## Pseudomonas putida Restriction endonuclease type IV Mrr domain-containing protein (PP_1921)

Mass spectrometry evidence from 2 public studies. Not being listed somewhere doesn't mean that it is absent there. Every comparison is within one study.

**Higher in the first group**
  0.5 uM PQQ vs DMSO, start-phase culture, in Pseudomonas putida KT2440 cells: 1.7x (n=4)
  50 uM PQQ vs DMSO, start-phase culture, in Pseudomonas putida KT2440 cells: 2.3x (n=4)

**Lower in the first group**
  24 h vs 8 h in deepwell plates, in Pseudomonas putida KT2440 engineered strain 2595: quantified only in deepwell 8 h (n=3)
  48 h vs 8 h in deepwell plates, in Pseudomonas putida KT2440 engineered strain 2595: quantified only in deepwell 8 h (n=3)
  24 h vs 8 h in tubes, in Pseudomonas putida KT2440 engineered strain 2595: quantified only in tube 8 h (n=3)
  48 h vs 8 h in tubes, in Pseudomonas putida KT2440 engineered strain 2595: quantified only in tube 8 h (n=3)